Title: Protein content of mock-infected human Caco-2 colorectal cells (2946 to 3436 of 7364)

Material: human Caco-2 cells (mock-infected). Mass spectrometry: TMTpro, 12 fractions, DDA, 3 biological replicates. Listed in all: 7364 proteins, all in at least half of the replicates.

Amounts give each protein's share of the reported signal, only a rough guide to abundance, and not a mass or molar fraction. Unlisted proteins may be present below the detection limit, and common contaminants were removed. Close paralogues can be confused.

symbol,description,amount (ppm)
NUSAP1,Nucleolar and spindle-associated protein 1,42
FUCA2,Plasma alpha-L-fucosidase,42
DCAF7,DDB1- and CUL4-associated factor 7,41
SEC61A1,Protein transport protein Sec61 subunit alpha isoform 1,41
STK26,Serine/threonine-protein kinase 26,41
COQ6,"Ubiquinone biosynthesis monooxygenase COQ6, mitochondrial",41
WDR55,WD repeat-containing protein 55,41
EIF2B5,Translation initiation factor eIF2B subunit epsilon,41
GALNT4,Polypeptide N-acetylgalactosaminyltransferase 4,41
HMMR,Hyaluronan mediated motility receptor,41
PLIN2,Perilipin-2,41
PPP1R13L,RelA-associated inhibitor,41
AKAP1,"A-kinase anchor protein 1, mitochondrial",41
ANKHD1,Ankyrin repeat and KH domain-containing protein 1,41
KIF2C,Kinesin-like protein KIF2C,41
HECTD1,E3 ubiquitin-protein ligase HECTD1,41
PLXNA1,Plexin-A1,41
AKAP8L,A-kinase anchor protein 8-like,41
RBM4,RNA-binding protein 4,41
ABHD12,Lysophosphatidylserine lipase ABHD12,41
MRPL21,Large ribosomal subunit protein bL21m,41
MRPL24,Large ribosomal subunit protein uL24m,41
KMT2A,Histone-lysine N-methyltransferase 2A,41
CCS,Copper chaperone for superoxide dismutase,41
SYNJ2BP,Synaptojanin-2-binding protein,41
PREPL,Prolyl endopeptidase-like,41
GTF2H4,General transcription factor IIH subunit 4,41
APIP,Methylthioribulose-1-phosphate dehydratase,41
SUN2,SUN domain-containing protein 2,41
OSTC,Oligosaccharyltransferase complex subunit OSTC,40
NECTIN2,Nectin-2,40
CIP2A,Protein CIP2A,40
C8orf82,UPF0598 protein C8orf82,40
NDUFC2,NADH dehydrogenase [ubiquinone] 1 subunit C2,40
ERLEC1,Endoplasmic reticulum lectin 1,40
SRFBP1,Serum response factor-binding protein 1,40
SLC33A1,Acetyl-coenzyme A transporter 1,40
PRPSAP1,Phosphoribosyl pyrophosphate synthase-associated protein 1,40
EPHA2,Ephrin type-A receptor 2,40
MAN2B1,Lysosomal alpha-mannosidase,40
P3H1,Prolyl 3-hydroxylase 1,40
SRC,Proto-oncogene tyrosine-protein kinase Src,40
PTPN6,Tyrosine-protein phosphatase non-receptor type 6,40
RAB5B,Ras-related protein Rab-5B,40
GNAI2,Guanine nucleotide-binding protein G(i) subunit alpha-2,40
TMEM63A,Mechanosensitive cation channel TMEM63A,40
KIF21A,Kinesin-like protein KIF21A,40
SORT1,Sortilin,40
CIT,Citron Rho-interacting kinase,40
TACC2,Transforming acidic coiled-coil-containing protein 2,40
DNAJB2,DnaJ homolog subfamily B member 2,40
HIRIP3,HIRA-interacting protein 3,40
PPM1H,Protein phosphatase 1H,40
ARL15,ADP-ribosylation factor-like protein 15,40
POGZ,Pogo transposable element with ZNF domain,40
SDCBP,Syntenin-1,40
RBM33,RNA-binding protein 33,40
SLC37A4,Glucose-6-phosphate exchanger SLC37A4,40
NCK2,Cytoplasmic protein NCK2,40
PIGU,GPI-anchor transamidase component PIGU,40
RBP2,Retinol-binding protein 2,40
CLMN,Calmin,40
PROM1,Prominin-1,40
SNRPF,Small nuclear ribonucleoprotein F,40
WDR77,Methylosome protein WDR77,40
PECR,Peroxisomal trans-2-enoyl-CoA reductase,40
CCN2,CCN family member 2,40
HS2ST1,Heparan sulfate 2-O-sulfotransferase 1,39
NDUFA5,NADH dehydrogenase [ubiquinone] 1 alpha subcomplex subunit 5,39
RAP1GDS1,Rap1 GTPase-GDP dissociation stimulator 1,39
STAG1,Cohesin subunit SA-1,39
RABGAP1,Rab GTPase-activating protein 1,39
HELZ2,3'-5' exoribonuclease HELZ2,39
ITCH,E3 ubiquitin-protein ligase Itchy homolog,39
DPAGT1,UDP-N-acetylglucosamine--dolichyl-phosphate N-acetylglucosaminephosphotransferase,39
TRIP6,Thyroid receptor-interacting protein 6,39
PPP2R5A,Serine/threonine-protein phosphatase 2A 56 kDa regulatory subunit alpha isoform,39
DKK1,Dickkopf-related protein 1,39
PEA15,Astrocytic phosphoprotein PEA-15,39
PDPK1,3-phosphoinositide-dependent protein kinase 1,39
CBS,Cystathionine beta-synthase-like protein,39
KHDRBS3,"KH domain-containing, RNA-binding, signal transduction-associated protein 3",39
BPNT2,"Golgi-resident adenosine 3',5'-bisphosphate 3'-phosphatase",39
GADD45GIP1,Large ribosomal subunit protein mL64,39
RABL3,Rab-like protein 3,39
KRAS,GTPase KRas,39
MYO1F,Unconventional myosin-If,39
CTBP1,C-terminal-binding protein 1,39
NUDT16L1,Tudor-interacting repair regulator protein,39
INTS13,Integrator complex subunit 13,39
DTD1,D-aminoacyl-tRNA deacylase 1,39
FNTA,Protein farnesyltransferase/geranylgeranyltransferase type-1 subunit alpha,39
PTDSS1,Phosphatidylserine synthase 1,39
MAPK3,Mitogen-activated protein kinase 3,39
STAT2,Signal transducer and activator of transcription 2,39
NCAPG2,Condensin-2 complex subunit G2,39
STK38,Serine/threonine-protein kinase 38,39
ATP6V0A2,V-type proton ATPase 116 kDa subunit a 2,39
CYP20A1,Cytochrome P450 20A1,39
DFFA,DNA fragmentation factor subunit alpha,39
TOLLIP,Toll-interacting protein,38
TIMM23,Mitochondrial import inner membrane translocase subunit Tim23,38
AP1S3,AP-1 complex subunit sigma-3,38
TXNRD2,"Thioredoxin reductase 2, mitochondrial",38
HSD17B7,3-keto-steroid reductase/17-beta-hydroxysteroid dehydrogenase 7,38
SNX8,Sorting nexin-8,38
GET4,Golgi to ER traffic protein 4 homolog,38
AARSD1,Alanyl-tRNA editing protein Aarsd1,38
ERCC2,General transcription and DNA repair factor IIH helicase subunit XPD,38
CDH3,Cadherin-3,38
NAALAD2,N-acetylated-alpha-linked acidic dipeptidase 2,38
SEPTIN10,Septin-10,38
DERL1,Derlin-1,38
FAM151A,Protein FAM151A,38
EBP,"3-beta-hydroxysteroid-Delta(8),Delta(7)-isomerase",38
RAB9A,Ras-related protein Rab-9A,38
DHODH,"Dihydroorotate dehydrogenase (quinone), mitochondrial",38
ECI2,Enoyl-CoA delta isomerase 2,38
HSDL1,Inactive hydroxysteroid dehydrogenase-like protein 1,38
GIPC1,PDZ domain-containing protein GIPC1,38
LY75,Lymphocyte antigen 75,38
ALKBH5,RNA demethylase ALKBH5,38
KRI1,Protein KRI1 homolog,38
MAP2K3,Dual specificity mitogen-activated protein kinase kinase 3,38
PSMB8,Proteasome subunit beta type-8,38
USP24,Ubiquitin carboxyl-terminal hydrolase 24,38
ITSN2,Intersectin-2,38
REPS1,RalBP1-associated Eps domain-containing protein 1,38
TBC1D9B,TBC1 domain family member 9B,38
RBM7,RNA-binding protein 7,38
FLAD1,FAD synthase,38
BAG3,BAG family molecular chaperone regulator 3,37
BAZ1A,Bromodomain adjacent to zinc finger domain protein 1A,37
CPPED1,Serine/threonine-protein phosphatase CPPED1,37
TAP2,Antigen peptide transporter 2,37
CHDH,"Choline dehydrogenase, mitochondrial",37
DCAF13,DDB1- and CUL4-associated factor 13,37
UBXN7,UBX domain-containing protein 7,37
TDRKH,Tudor and KH domain-containing protein,37
ABHD16A,Phosphatidylserine lipase ABHD16A,37
SSH3,Protein phosphatase Slingshot homolog 3,37
ATAD1,Outer mitochondrial transmembrane helix translocase,37
PSMG1,Proteasome assembly chaperone 1,37
SMAD4,Mothers against decapentaplegic homolog 4,37
SFSWAP,"Splicing factor, suppressor of white-apricot homolog",37
WASHC4,WASH complex subunit 4,37
ARHGAP5,Rho GTPase-activating protein 5,37
MRPL47,Large ribosomal subunit protein uL29m,37
TAF9,Transcription initiation factor TFIID subunit 9,37
C11orf98,Uncharacterized protein C11orf98,37
NLE1,Notchless protein homolog 1,37
NDUFS4,"NADH dehydrogenase [ubiquinone] iron-sulfur protein 4, mitochondrial",37
CFTR,Cystic fibrosis transmembrane conductance regulator,37
PEF1,Peflin,37
LRWD1,Leucine-rich repeat and WD repeat-containing protein 1,37
OSBPL2,Oxysterol-binding protein-related protein 2,37
ZNF622,Cytoplasmic 60S subunit biogenesis factor ZNF622,37
CEMIP2,Cell surface hyaluronidase CEMIP2,37
ESRP2,Epithelial splicing regulatory protein 2,37
EXOC3,Exocyst complex component 3,37
QSOX2,Sulfhydryl oxidase 2,37
GTPBP6,Putative GTP-binding protein 6,37
CCNK,Cyclin-K,36
MRPL14,Large ribosomal subunit protein uL14m,36
YIPF4,Protein YIPF4,36
CEP170,Centrosomal protein of 170 kDa,36
MRPL53,Large ribosomal subunit protein mL53,36
WDR74,WD repeat-containing protein 74,36
CDC16,Cell division cycle protein 16 homolog,36
GFUS,GDP-L-fucose synthase,36
ANO10,Anoctamin-10,36
EHMT1,Histone-lysine N-methyltransferase EHMT1,36
DHRS7B,Dehydrogenase/reductase SDR family member 7B,36
UBE2Q1,Ubiquitin-conjugating enzyme E2 Q1,36
ARMC8,Armadillo repeat-containing protein 8,36
SLMAP,Sarcolemmal membrane-associated protein,36
REEP4,Receptor expression-enhancing protein 4,36
MRPL4,Large ribosomal subunit protein uL4m,36
QRSL1,"Glutamyl-tRNA(Gln) amidotransferase subunit A, mitochondrial",36
COL2A1,Collagen alpha-1(II) chain,36
ZGPAT,Zinc finger CCCH-type with G patch domain-containing protein,36
PNPLA6,Patatin-like phospholipase domain-containing protein 6,36
FAM76B,Protein FAM76B,36
NDUFAF7,"Protein arginine methyltransferase NDUFAF7, mitochondrial",36
PPIH,Peptidyl-prolyl cis-trans isomerase H,36
DPP9,Dipeptidyl peptidase 9,36
ABLIM1,Actin-binding LIM protein 1,36
HNF1B,Hepatocyte nuclear factor 1-beta,36
CCNYL1,Cyclin-Y-like protein 1,36
BRD7,Bromodomain-containing protein 7,36
GIT1,ARF GTPase-activating protein GIT1,36
FAM83D,Protein FAM83D,36
CRTAP,Cartilage-associated protein,36
FANCD2,Fanconi anemia group D2 protein,36
STOM,Stomatin,36
TP53I3,Quinone oxidoreductase PIG3,35
SCAMP1,Secretory carrier-associated membrane protein 1,35
C9orf78,Splicing factor C9orf78,35
BPHL,Serine hydrolase BPHL,35
RMDN1,Regulator of microtubule dynamics protein 1,35
AGPAT5,1-acyl-sn-glycerol-3-phosphate acyltransferase epsilon,35
STXBP6,Syntaxin-binding protein 6,35
CLU,Clusterin,35
CDK5RAP1,Mitochondrial tRNA methylthiotransferase CDK5RAP1,35
SERINC5,Serine incorporator 5,35
RTN3,Reticulon-3,35
ZCCHC8,Zinc finger CCHC domain-containing protein 8,35
IRGQ,Immunity-related GTPase family Q protein,35
ODR4,Protein odr-4 homolog,35
SEC24D,Protein transport protein Sec24D,35
SLC25A4,ADP/ATP translocase 1,35
RBMS1,"RNA-binding motif, single-stranded-interacting protein 1",35
CAV1,Caveolin-1,35
RDH14,Retinol dehydrogenase 14,35
GNPTAB,N-acetylglucosamine-1-phosphotransferase subunits alpha/beta,35
MRPS10,Small ribosomal subunit protein uS10m,35
PATJ,InaD-like protein,35
POLR2C,DNA-directed RNA polymerase II subunit RPB3,35
TDRD7,Tudor domain-containing protein 7,35
ERAL1,"GTPase Era, mitochondrial",35
ELP3,Elongator complex protein 3,35
POLE,DNA polymerase epsilon catalytic subunit A,35
HNRNPCL1,Heterogeneous nuclear ribonucleoprotein C-like 1,35
EPS8L1,Epidermal growth factor receptor kinase substrate 8-like protein 1,35
VPS33A,Vacuolar protein sorting-associated protein 33A,35
CD2BP2,CD2 antigen cytoplasmic tail-binding protein 2,35
TIMM13,Mitochondrial import inner membrane translocase subunit Tim13,35
TARS2,"Threonine--tRNA ligase, mitochondrial",35
MRPS15,Small ribosomal subunit protein uS15m,35
WNK1,Serine/threonine-protein kinase WNK1,35
ABHD14B,Putative protein-lysine deacylase ABHD14B,35
LGMN,Legumain,35
USP34,Ubiquitin carboxyl-terminal hydrolase 34,35
TRMT5,tRNA (guanine(37)-N(1))-methyltransferase,35
USP8,Ubiquitin carboxyl-terminal hydrolase 8,35
WASL,Actin nucleation-promoting factor WASL,35
DNMT3A,DNA (cytosine-5)-methyltransferase 3A,35
TMBIM1,Protein lifeguard 3,35
ABCC2,ATP-binding cassette sub-family C member 2,35
GNA11,Guanine nucleotide-binding protein subunit alpha-11,35
CCDC51,Mitochondrial potassium channel,35
TIMELESS,Protein timeless homolog,34
IMPA1,Inositol monophosphatase 1,34
TEX264,Testis-expressed protein 264,34
SLC39A7,Zinc transporter SLC39A7,34
VPS52,Vacuolar protein sorting-associated protein 52 homolog,34
RNASEH2A,Ribonuclease H2 subunit A,34
TRMT61A,tRNA (adenine(58)-N(1))-methyltransferase catalytic subunit TRMT61A,34
ACAP2,"Arf-GAP with coiled-coil, ANK repeat and PH domain-containing protein 2",34
EP300,Histone acetyltransferase p300,34
RAMAC,RNA guanine-N7 methyltransferase activating subunit,34
BCS1L,Mitochondrial chaperone BCS1,34
UBE2R2,Ubiquitin-conjugating enzyme E2 R2,34
RBM45,RNA-binding protein 45,34
TAX1BP1,Tax1-binding protein 1,34
RPP30,Ribonuclease P protein subunit p30,34
RPS6KA4,Ribosomal protein S6 kinase alpha-4,34
PI4K2A,Phosphatidylinositol 4-kinase type 2-alpha,34
AATF,Protein AATF,34
SIGIRR,Single Ig IL-1-related receptor,34
BANF1,Barrier-to-autointegration factor,34
GALNT7,N-acetylgalactosaminyltransferase 7,34
VPS36,Vacuolar protein-sorting-associated protein 36,34
DDX28,Probable ATP-dependent RNA helicase DDX28,34
GATB,"Glutamyl-tRNA(Gln) amidotransferase subunit B, mitochondrial",34
ARHGEF1,Rho guanine nucleotide exchange factor 1,34
LYN,Tyrosine-protein kinase Lyn,34
MORF4L2,Mortality factor 4-like protein 2,34
NSD3,Histone-lysine N-methyltransferase NSD3,34
OGA,Protein O-GlcNAcase,34
SLC38A2,Sodium-coupled neutral amino acid symporter 2,34
SDC4,Syndecan-4,34
DUS2,tRNA-dihydrouridine(20) synthase [NAD(P)+]-like,34
THOC7,THO complex subunit 7,34
AGPAT1,1-acyl-sn-glycerol-3-phosphate acyltransferase alpha,34
CAMSAP3,Calmodulin-regulated spectrin-associated protein 3,34
WIZ,Protein Wiz,34
MEN1,Menin,34
DYNLL2,"Dynein light chain 2, cytoplasmic",34
MAP2K4,Dual specificity mitogen-activated protein kinase kinase 4,34
GATA6,Transcription factor GATA-6,33
CAVIN1,Caveolae-associated protein 1,33
PCCB,"Propionyl-CoA carboxylase beta chain, mitochondrial",33
AASS,"Alpha-aminoadipic semialdehyde synthase, mitochondrial",33
SDHC,"Succinate dehydrogenase cytochrome b560 subunit, mitochondrial",33
EXOC1,Exocyst complex component 1,33
ECD,Protein ecdysoneless homolog,33
TMEM14C,Transmembrane protein 14C,33
NFKB2,Nuclear factor NF-kappa-B p100 subunit,33
GPX4,Phospholipid hydroperoxide glutathione peroxidase GPX4,33
CDIPT,CDP-diacylglycerol--inositol 3-phosphatidyltransferase,33
C1GALT1C1,C1GALT1-specific chaperone 1,33
BCKDHA,"2-oxoisovalerate dehydrogenase subunit alpha, mitochondrial",33
RNASEH2B,Ribonuclease H2 subunit B,33
SLC19A3,Thiamine transporter 2,33
RAD23A,UV excision repair protein RAD23 homolog A,33
B2M,Beta-2-microglobulin,33
POLR1C,DNA-directed RNA polymerases I and III subunit RPAC1,33
RELA,Transcription factor p65,33
PELO,Protein pelota homolog,33
UBE3C,Ubiquitin-protein ligase E3C,33
BLTP3A,Bridge-like lipid transfer protein family member 3A,33
NUP42,Nucleoporin NUP42,33
EFR3A,Protein EFR3 homolog A,33
NDUFS5,NADH dehydrogenase [ubiquinone] iron-sulfur protein 5,33
EP400,E1A-binding protein p400,33
STRN4,Striatin-4,33
MBNL1,Muscleblind-like protein 1,33
SURF1,Surfeit locus protein 1,33
ORC4,Origin recognition complex subunit 4,33
PLAA,Phospholipase A-2-activating protein,33
TSPAN13,Tetraspanin-13,32
NHLRC3,NHL repeat-containing protein 3,32
SHPK,Sedoheptulokinase,32
UQCR10,Cytochrome b-c1 complex subunit 9,32
MT1X,Metallothionein-1X,32
CAMK2G,Calcium/calmodulin-dependent protein kinase type II subunit gamma,32
PPIL2,RING-type E3 ubiquitin-protein ligase PPIL2,32
SNX9,Sorting nexin-9,32
MLLT1,Protein ENL,32
MRPL57,Large ribosomal subunit protein mL63,32
GHDC,GH3 domain-containing protein,32
LGALS2,Galectin-2,32
BCR,Breakpoint cluster region protein,32
ZNF830,Zinc finger protein 830,32
ARHGDIB,Rho GDP-dissociation inhibitor 2,32
NR2F2,COUP transcription factor 2,32
RIOX1,Ribosomal oxygenase 1,32
TFB1M,"Dimethyladenosine transferase 1, mitochondrial",32
KIF22,Kinesin-like protein KIF22,32
LTN1,E3 ubiquitin-protein ligase listerin,32
NCBP3,Nuclear cap-binding protein subunit 3,32
TWF2,Twinfilin-2,32
ZNF598,E3 ubiquitin-protein ligase ZNF598,32
NRP1,Neuropilin-1,32
PRRC2B,Protein PRRC2B,32
HOOK3,Protein Hook homolog 3,32
YBX3,Y-box-binding protein 3,32
SPATA20,Spermatogenesis-associated protein 20,32
LLGL1,Lethal(2) giant larvae protein homolog 1,32
TMEM245,Transmembrane protein 245,32
MARK2,Serine/threonine-protein kinase MARK2,32
SNAP29,Synaptosomal-associated protein 29,32
TPD52L1,Tumor protein D53,32
CLCC1,Chloride channel CLIC-like protein 1,32
ACAD11,Acyl-CoA dehydrogenase family member 11,32
TRIM24,Transcription intermediary factor 1-alpha,32
HIKESHI,Protein Hikeshi,32
MAN1B1,"Endoplasmic reticulum mannosyl-oligosaccharide 1,2-alpha-mannosidase",32
PPP1CB,Serine/threonine-protein phosphatase PP1-beta catalytic subunit,32
ZFPL1,Zinc finger protein-like 1,32
KIAA0319L,Dyslexia-associated protein KIAA0319-like protein,32
RSL24D1,Probable ribosome biogenesis protein RLP24,32
TTI1,TELO2-interacting protein 1 homolog,32
PATL1,Protein PAT1 homolog 1,32
ADGRG1,Adhesion G-protein coupled receptor G1,32
CHD8,Chromodomain-helicase-DNA-binding protein 8,32
MRPS18B,Small ribosomal subunit protein mS40,32
ARHGAP35,Rho GTPase-activating protein 35,31
ZRANB2,Zinc finger Ran-binding domain-containing protein 2,31
TNPO2,Transportin-2,31
RBMXL1,"RNA binding motif protein, X-linked-like-1",31
SPON1,Spondin-1,31
TP53RK,EKC/KEOPS complex subunit TP53RK,31
PHYHIPL,Phytanoyl-CoA hydroxylase-interacting protein-like,31
NAA35,"N-alpha-acetyltransferase 35, NatC auxiliary subunit",31
ZNF512,Zinc finger protein 512,31
CLCN7,H(+)/Cl(-) exchange transporter 7,31
NSUN5,28S rRNA (cytosine-C(5))-methyltransferase,31
STUB1,E3 ubiquitin-protein ligase CHIP,31
SPC25,Kinetochore protein Spc25,31
GLUL,Glutamine synthetase,31
RBM19,Probable RNA-binding protein 19,31
MLYCD,"Malonyl-CoA decarboxylase, mitochondrial",31
APPL1,DCC-interacting protein 13-alpha,31
IFIT3,Interferon-induced protein with tetratricopeptide repeats 3,31
PFDN1,Prefoldin subunit 1,31
RINT1,RAD50-interacting protein 1,31
B4GALT4,"Beta-1,4-galactosyltransferase 4",31
DUSP12,Dual specificity protein phosphatase 12,31
DIPK2A,Divergent protein kinase domain 2A,31
EPS15,Epidermal growth factor receptor substrate 15,31
TPP1,Tripeptidyl-peptidase 1,31
SLC25A12,"Electrogenic aspartate/glutamate antiporter SLC25A12, mitochondrial",31
SEC24B,Protein transport protein Sec24B,31
IBA57,"Iron-sulfur cluster assembly factor IBA57, mitochondrial",31
MRPS12,Small ribosomal subunit protein uS12m,31
RUSF1,RUS family member 1,31
NUDT16,U8 snoRNA-decapping enzyme,31
GSK3A,Glycogen synthase kinase-3 alpha,31
ATP6AP2,Renin receptor,30
PHLDB2,Pleckstrin homology-like domain family B member 2,30
GPATCH4,G patch domain-containing protein 4,30
CLDN3,Claudin-3,30
PUDP,Pseudouridine-5'-phosphatase,30
ACSF3,"Malonate--CoA ligase ACSF3, mitochondrial",30
PIH1D1,PIH1 domain-containing protein 1,30
USP28,Ubiquitin carboxyl-terminal hydrolase 28,30
MAPK13,Mitogen-activated protein kinase 13,30
NRBP1,Nuclear receptor-binding protein,30
AKT2,RAC-beta serine/threonine-protein kinase,30
WLS,Protein wntless homolog,30
UROD,Uroporphyrinogen decarboxylase,30
COMMD4,COMM domain-containing protein 4,30
PSMG2,Proteasome assembly chaperone 2,30
TTC19,"Tetratricopeptide repeat protein 19, mitochondrial",30
SMN1,Survival motor neuron protein,30
GTF2E2,Transcription initiation factor IIE subunit beta,30
HEATR3,HEAT repeat-containing protein 3,30
EXOSC9,Exosome complex component RRP45,30
KIDINS220,Kinase D-interacting substrate of 220 kDa,30
TCF20,Transcription factor 20,30
FCHO2,F-BAR domain only protein 2,30
RAB4A,Ras-related protein Rab-4A,30
XPC,DNA repair protein complementing XP-C cells,30
COMMD2,COMM domain-containing protein 2,30
RTCA,RNA 3'-terminal phosphate cyclase,30
FOXRED2,FAD-dependent oxidoreductase domain-containing protein 2,30
NDUFB4,NADH dehydrogenase [ubiquinone] 1 beta subcomplex subunit 4,30
TMEM106B,Transmembrane protein 106B,30
LLPH,Protein LLP homolog,30
LSM3,U6 snRNA-associated Sm-like protein LSm3,30
SF3B5,Splicing factor 3B subunit 5,30
SIRPA,Tyrosine-protein phosphatase non-receptor type substrate 1,30
MEAK7,MTOR-associated protein MEAK7,30
GCLM,Glutamate--cysteine ligase regulatory subunit,30
TOX4,TOX high mobility group box family member 4,30
GTF2B,Transcription initiation factor IIB,30
LPCAT1,Lysophosphatidylcholine acyltransferase 1,30
MGAT2,"Alpha-1,6-mannosyl-glycoprotein 2-beta-N-acetylglucosaminyltransferase",30
AKTIP,AKT-interacting protein,30
FAM114A2,Protein FAM114A2,30
MORC2,ATPase MORC2,30
TRMT1,tRNA (guanine(26)-N(2))-dimethyltransferase,30
PPIC,Peptidyl-prolyl cis-trans isomerase C,30
PTPRF,Receptor-type tyrosine-protein phosphatase F,30
IMP4,U3 small nucleolar ribonucleoprotein protein IMP4,29
ROMO1,Reactive oxygen species modulator 1,29
MYADM,Myeloid-associated differentiation marker,29
SBNO1,Protein strawberry notch homolog 1,29
HTT,Huntingtin,29
NCAPD3,Condensin-2 complex subunit D3,29
BRD2,Bromodomain-containing protein 2,29
CEP43,Centrosomal protein 43,29
MRPL41,Large ribosomal subunit protein mL41,29
PSMF1,Proteasome inhibitor PI31 subunit,29
PEX11B,Peroxisomal membrane protein 11B,29
SEC61B,Protein transport protein Sec61 subunit beta,29
MAP7D2,MAP7 domain-containing protein 2,29
ARID3B,AT-rich interactive domain-containing protein 3B,29
RCC1L,RCC1-like G exchanging factor-like protein,29
MRPL27,Large ribosomal subunit protein bL27m,29
MTA3,Metastasis-associated protein MTA3,29
NIPSNAP3A,Protein NipSnap homolog 3A,29
MRPL32,Large ribosomal subunit protein bL32m,29
HGH1,Protein HGH1 homolog,29
GLA,Alpha-galactosidase A,29
KANK1,KN motif and ankyrin repeat domain-containing protein 1,29
ZMYM3,Zinc finger MYM-type protein 3,29
METTL14,N(6)-adenosine-methyltransferase non-catalytic subunit METTL14,29
CWF19L2,CWF19-like protein 2,29
METTL13,eEF1A lysine and N-terminal methyltransferase,29
SCAF8,SR-related and CTD-associated factor 8,29
TMED3,Transmembrane emp24 domain-containing protein 3,29
PARP9,Protein mono-ADP-ribosyltransferase PARP9,29
SORBS3,Vinexin,29
GGCX,Vitamin K-dependent gamma-carboxylase,29
HIF1AN,Hypoxia-inducible factor 1-alpha inhibitor,29
PHPT1,14 kDa phosphohistidine phosphatase,29
VEZT,Vezatin,29
EMC4,ER membrane protein complex subunit 4,29
NUDT1,Oxidized purine nucleoside triphosphate hydrolase,29
KDSR,3-ketodihydrosphingosine reductase,29
PPP6R1,Serine/threonine-protein phosphatase 6 regulatory subunit 1,29
NUBP1,Cytosolic Fe-S cluster assembly factor NUBP1,29
ZC3H13,Zinc finger CCCH domain-containing protein 13,29
RPS27L,Ribosomal protein eS27-like,29
ATR,Serine/threonine-protein kinase ATR,29
YTHDF2,YTH domain-containing family protein 2,29
IL1RAP,Interleukin-1 receptor accessory protein,29
FUNDC2,FUN14 domain-containing protein 2,29
DLG3,Disks large homolog 3,29
SLC26A2,Sulfate transporter,29
MOCS3,Adenylyltransferase and sulfurtransferase MOCS3,29
C1GALT1,Glycoprotein-N-acetylgalactosamine 3-beta-galactosyltransferase 1,29
MED8,Mediator of RNA polymerase II transcription subunit 8,29
SCO1,"Protein SCO1 homolog, mitochondrial",29
IREB2,Iron-responsive element-binding protein 2,29
VPS51,Vacuolar protein sorting-associated protein 51 homolog,29
RALBP1,RalA-binding protein 1,29
MCRIP1,Mapk-regulated corepressor-interacting protein 1,28